## RUB1, NEDD8 family protein, Candida albicans

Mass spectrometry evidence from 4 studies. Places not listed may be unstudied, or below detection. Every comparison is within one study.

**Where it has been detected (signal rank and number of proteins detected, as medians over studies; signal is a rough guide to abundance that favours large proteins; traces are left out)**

- cultured cells	#1700 of 3600 (3 studies, 1300 to 2300)
- bone marrow-derived macrophages (Mus musculus with Candida albicans)	#6400 of 9300 (1 study)

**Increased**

- YNB-NAG vs YNB minimal medium — Candida albicans SC5314 cells — 3.1x (n=4)